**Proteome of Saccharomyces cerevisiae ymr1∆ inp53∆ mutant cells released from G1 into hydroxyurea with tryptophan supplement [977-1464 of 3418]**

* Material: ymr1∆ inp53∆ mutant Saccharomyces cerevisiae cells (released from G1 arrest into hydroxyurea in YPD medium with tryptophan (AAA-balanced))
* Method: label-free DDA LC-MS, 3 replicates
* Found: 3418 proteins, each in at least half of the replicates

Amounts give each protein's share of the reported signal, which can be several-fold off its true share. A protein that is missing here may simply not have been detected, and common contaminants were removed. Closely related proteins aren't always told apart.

GPA1: 77 ppm; SDS24: 77 ppm; DIP2: 77 ppm; SRP101: 77 ppm; SNQ2: 76 ppm; YLH47: 75 ppm; RNQ1: 75 ppm; PBI2: 75 ppm; MID2: 75 ppm; RRS1: 75 ppm; CDC42: 75 ppm; LSB1: 75 ppm; MDJ1: 75 ppm; RKI1: 74 ppm; YIL108W: 74 ppm; TOM22: 74 ppm; SRP72: 74 ppm; CIR1: 74 ppm; MPP10: 74 ppm; SNF7: 74 ppm; PGM2: 73 ppm.
DIS3: 73 ppm; YPT6: 73 ppm; AAC1: 72 ppm; UTH1: 72 ppm; DPL1: 72 ppm; SMI1: 72 ppm; MIC60: 72 ppm; BDH1: 72 ppm; URA1: 71 ppm; ERV29: 71 ppm; ATP15: 71 ppm; ERV46: 71 ppm; PRP16: 70 ppm, detected in 2 of 3; GIN4: 70 ppm; GET4: 70 ppm; NUM1: 70 ppm; RET1: 70 ppm; URA4: 70 ppm; FOL2: 70 ppm; QCR6: 70 ppm; GCD6: 70 ppm.
YCK2: 69 ppm; SLY1: 69 ppm; BMS1: 69 ppm; AIM41: 69 ppm; CSE1: 69 ppm; NPL4: 69 ppm; NAS6: 69 ppm; UTP15: 69 ppm; VPS13: 69 ppm; SPB1: 68 ppm; SKP1: 68 ppm; ECM14: 68 ppm; PCS60: 68 ppm; EFM5: 68 ppm; YMR295C: 68 ppm; HAM1: 67 ppm; TRP4: 67 ppm; PEP1: 67 ppm; PDR12: 67 ppm; NOP15: 67 ppm; NSA2: 67 ppm.
SCD6: 67 ppm; ETR1: 67 ppm; EAP1: 67 ppm; EMP24: 67 ppm; YPT7: 67 ppm; NIC96: 66 ppm; IPI3: 66 ppm; TCB1: 66 ppm; DBP10: 66 ppm; ERG12: 66 ppm; DSL1: 66 ppm; TSR1: 66 ppm; MSC6: 66 ppm; ARC19: 65 ppm; ALG9: 65 ppm; YML131W: 65 ppm; MGM101: 65 ppm; RIX1: 64 ppm; CMP2: 64 ppm; PPZ1: 64 ppm; YSA1: 64 ppm.
PGA2: 63 ppm; APE4: 63 ppm; NIT3: 63 ppm; YLR413W: 63 ppm; GCD14: 63 ppm; SRP68: 63 ppm; COY1: 63 ppm; GRX3: 63 ppm; MEU1: 63 ppm; PYC1: 62 ppm; GLC8: 62 ppm; YBR056W: 62 ppm; CHO2: 62 ppm; UTP4: 62 ppm; EXG1: 62 ppm; RCK2: 62 ppm; GRX5: 62 ppm; TRM8: 62 ppm; CNB1: 62 ppm; SSD1: 62 ppm; YGR130C: 61 ppm.
TCB2: 61 ppm; USO1: 61 ppm; NHP6A: 60 ppm; ARD1: 60 ppm; ATP17: 60 ppm; UBP2: 60 ppm; RDL2: 60 ppm; TED1: 60 ppm; GLO1: 60 ppm; LSM5: 60 ppm; KAP104: 60 ppm; MCA1: 59 ppm; MNN11: 59 ppm; DOG2: 59 ppm; PPT1: 59 ppm; RQC2: 59 ppm; RET3: 59 ppm; SAS10: 58 ppm; PHO91: 58 ppm; RIX7: 58 ppm; AIM21: 57 ppm.
AIM6: 57 ppm; ZTA1: 57 ppm; YME1: 57 ppm; KEL1: 57 ppm; RTC3: 57 ppm; SNF4: 57 ppm; KTR3: 57 ppm; NOP9: 57 ppm; FMP41: 56 ppm; GCD1: 56 ppm; BRO1: 56 ppm; YCR051W: 56 ppm; BRE5: 56 ppm; ROK1: 56 ppm; MAK5: 56 ppm; PRI1: 56 ppm; UTP6: 55 ppm; COX12: 55 ppm; RPE1: 55 ppm; YDL086W: 55 ppm; RSN1: 55 ppm.
RHO3: 55 ppm; HFD1: 55 ppm; FET3: 55 ppm; CYC8: 55 ppm; RFC2: 55 ppm; GGA1: 55 ppm; TIM23: 55 ppm; MAM33: 55 ppm; PAT1: 55 ppm; TUB3: 55 ppm; SKI3: 55 ppm; RTS1: 54 ppm; UTP7: 54 ppm; TOM20: 54 ppm; TAF5: 54 ppm; STT3: 54 ppm; LCB4: 54 ppm; SEC66: 54 ppm; CTR9: 54 ppm; RIP1: 54 ppm; HEM1: 54 ppm.
PAR32: 54 ppm; TSR4: 54 ppm; GIM3: 54 ppm; GCD2: 54 ppm; ELO3: 53 ppm; UTP14: 53 ppm; ERV14: 53 ppm; SSF1: 53 ppm; ADE17: 53 ppm; URB2: 53 ppm; CUE5: 53 ppm; SRM1: 53 ppm; VPS30: 53 ppm; YPR010C-A: 53 ppm; IMH1: 53 ppm; SPA2: 53 ppm; NUP133: 53 ppm; KGD2: 52 ppm; ELP2: 52 ppm; EMC5: 52 ppm; VTI1: 52 ppm.
HBS1: 52 ppm; SYH1: 52 ppm; YLR225C: 52 ppm; UBC13: 52 ppm; CDC55: 52 ppm; TMA46: 52 ppm; GCN3: 52 ppm; GET1: 51 ppm; REH1: 51 ppm; TIM8: 51 ppm; HCA4: 51 ppm; GAP1: 51 ppm; SER2: 51 ppm; AIM2: 51 ppm; EXP1: 51 ppm; UFD2: 51 ppm; TCD2: 51 ppm; RCF2: 51 ppm; GIM5: 51 ppm; ASF1: 51 ppm; UTP20: 51 ppm.
REG1: 51 ppm; YBR085C-A: 51 ppm; YCR016W: 51 ppm; NUP57: 51 ppm; ALG12: 50 ppm; MCM3: 50 ppm; ATG27: 50 ppm; AIM45: 50 ppm; LOC1: 50 ppm; PPH21: 50 ppm; APL2: 50 ppm; MRPS28: 50 ppm; SDS23: 50 ppm; POM152: 50 ppm; ESF1: 50 ppm; UFD4: 50 ppm; NSA1: 50 ppm; MAS2: 50 ppm; ARC15: 49 ppm; MIA40: 49 ppm; YHR127W: 49 ppm.
SWP1: 49 ppm; STH1: 49 ppm; GDH2: 49 ppm; RPB11: 49 ppm; ESS1: 49 ppm; CKA1: 49 ppm; INM1: 49 ppm; HRR25: 49 ppm; YBR053C: 49 ppm; FDC1: 49 ppm; GET2: 49 ppm; SEC62: 49 ppm; RFC3: 49 ppm; PYK2: 49 ppm; NUP145: 49 ppm; HSP31: 48 ppm; WWM1: 48 ppm; MNN9: 48 ppm; TOS1: 48 ppm; NOT3: 48 ppm; CHD1: 48 ppm.
DDI1: 48 ppm; DUS3: 48 ppm; CCP1: 48 ppm; PEX19: 48 ppm; YPR063C: 48 ppm; DLD2: 48 ppm; TFS1: 48 ppm; AGA2: 48 ppm; NAB3: 48 ppm; MNP1: 48 ppm; LSB3: 48 ppm; TIM10: 47 ppm; RIO2: 47 ppm; RIB5: 47 ppm; SPR2: 47 ppm; DUT1: 47 ppm; GPI16: 47 ppm; SKI2: 47 ppm; PMT4: 47 ppm; MSH6: 47 ppm; TOM1: 47 ppm.
RPO31: 47 ppm; EFM1: 47 ppm; RIA1: 47 ppm; SSO1: 47 ppm; BUD20: 46 ppm; COX5A: 46 ppm; ERG25: 46 ppm; SDO1: 46 ppm; FPR2: 46 ppm; CDC21: 46 ppm; NET1: 46 ppm; MEX67: 46 ppm; YPD1: 46 ppm; DOT5: 46 ppm; SEC65: 46 ppm; TRM2: 46 ppm; DJP1: 46 ppm; RRP1: 46 ppm; TIM9: 46 ppm; SEM1: 45 ppm; RCN2: 45 ppm.
NOP6: 45 ppm; LTV1: 45 ppm; CEX1: 45 ppm; YRB2: 45 ppm; YJL055W: 45 ppm; CHS1: 45 ppm; TYR1: 45 ppm; BNA3: 45 ppm; ERP4: 45 ppm; RSC9: 45 ppm; RMT2: 45 ppm; DCP2: 45 ppm; YHI9: 45 ppm; IMP4: 44 ppm; ALD2: 44 ppm; RRP6: 44 ppm; NDI1: 44 ppm; UBX4: 44 ppm; LSM6: 44 ppm; PUS4: 44 ppm; URE2: 44 ppm.
SEC72: 44 ppm; HRB1: 44 ppm; NOP16: 44 ppm; CEG1: 44 ppm; MCM4: 44 ppm; EDC3: 44 ppm; DNF2: 44 ppm; CYM1: 44 ppm; ERG28: 44 ppm; ARE2: 43 ppm; PRM15: 43 ppm; APD1: 43 ppm; AKL1: 43 ppm; RPO26: 43 ppm; NOP53: 43 ppm; TSL1: 43 ppm; SCH9: 43 ppm; MSS51: 43 ppm; IML2: 43 ppm; CNS1: 43 ppm; RAT1: 43 ppm.
PBP4: 43 ppm; MAK16: 43 ppm; RIB4: 43 ppm; ENT5: 43 ppm; RER1: 43 ppm; CDC73: 43 ppm; NHP6B: 42 ppm; PRI2: 42 ppm; ARP7: 42 ppm; RSA4: 42 ppm; YMC1: 42 ppm; PRP8: 42 ppm; TAF12: 42 ppm; LEO1: 42 ppm; HEM12: 42 ppm; LEC1: 42 ppm; PSG1: 42 ppm; SCJ1: 42 ppm; TOM71: 42 ppm; NUP82: 42 ppm; RLP24: 41 ppm.
OSH7: 41 ppm; HRK1: 41 ppm; ERP2: 41 ppm; DNF1: 41 ppm; LSM2: 41 ppm; PBS2: 41 ppm; SFB2: 41 ppm; NOT5: 41 ppm; HXT2: 40 ppm; POL1: 40 ppm; NMD5: 40 ppm; RPL37B: 40 ppm; CAF16: 40 ppm; LSM4: 40 ppm; ERG7: 40 ppm; ENT2: 40 ppm; YOR283W: 40 ppm; RPC82: 40 ppm; COX2: 40 ppm; APL5: 40 ppm; EMC4: 40 ppm.
OSM1: 40 ppm; TIM11: 40 ppm; GIR2: 40 ppm; TY2B-OR1: 40 ppm; CCA1: 39 ppm; MTD1: 39 ppm; DIM1: 39 ppm; STF2: 39 ppm; YTA12: 39 ppm; FUS3: 39 ppm; KTR4: 39 ppm; NOP14: 39 ppm; TMA64: 39 ppm; DUG2: 39 ppm; RCL1: 39 ppm; YGL039W: 38 ppm; MAK11: 38 ppm; SMC3: 38 ppm; MSN5: 38 ppm; SLM1: 38 ppm; YGR210C: 38 ppm.
YJU3: 38 ppm; RAP1: 38 ppm; SMF3: 38 ppm; GRX7: 38 ppm; APL6: 38 ppm; ADH5: 38 ppm; DOP1: 38 ppm; SIL1: 38 ppm; CPA1: 38 ppm; SDH1: 38 ppm; SCW10: 38 ppm; PAN6: 38 ppm; NOC3: 38 ppm; UTP21: 38 ppm; ERG24: 38 ppm; RRP9: 38 ppm; VOA1: 37 ppm; DAP1: 37 ppm; PIN3: 37 ppm; ENP2: 37 ppm; BCH1: 37 ppm.
SDA1: 37 ppm; COG6: 37 ppm; VID27: 37 ppm; STV1: 37 ppm; YDR476C: 37 ppm; YGL082W: 37 ppm; GLE2: 37 ppm; UBP1: 37 ppm; SOF1: 37 ppm; NPC2: 37 ppm; GOR1: 37 ppm; BNI5: 37 ppm; ERG4: 37 ppm; REI1: 37 ppm; UFD1: 37 ppm; ERG8: 36 ppm; MCX1: 36 ppm; PLB1: 36 ppm; FMP52: 36 ppm; DHR2: 36 ppm; RPF1: 36 ppm.
URA8: 36 ppm; LSM12: 36 ppm; TRM5: 36 ppm; ASK10: 36 ppm; STE20: 36 ppm; DOM34: 36 ppm; YIR035C: 36 ppm; HRD3: 36 ppm; EMG1: 36 ppm; YIL002W-A: 36 ppm; PAM17: 36 ppm; RPN13: 36 ppm; TSR2: 35 ppm; HSE1: 35 ppm; SVL3: 35 ppm; APN1: 35 ppm; PDS5: 35 ppm; TRM3: 35 ppm; PFD1: 35 ppm; FAT1: 35 ppm; RTT103: 35 ppm.
YFR016C: 35 ppm; GUT2: 35 ppm; UBP15: 35 ppm; AKR1: 35 ppm; RFC1: 34 ppm; PUF4: 34 ppm; MNN5: 34 ppm; RFC4: 34 ppm; MET18: 34 ppm; ISD11: 34 ppm; NUP116: 34 ppm; ACL4: 34 ppm; PBY1: 34 ppm; SUA7: 34 ppm; MVP1: 34 ppm; CMS1: 34 ppm; RRP7: 34 ppm; TAN1: 34 ppm; YMR178W: 34 ppm; COT1: 34 ppm; RRP15: 34 ppm.
NOB1: 34 ppm; NUP60: 33 ppm; KEL3: 33 ppm; YBL055C: 33 ppm; MSH2: 33 ppm.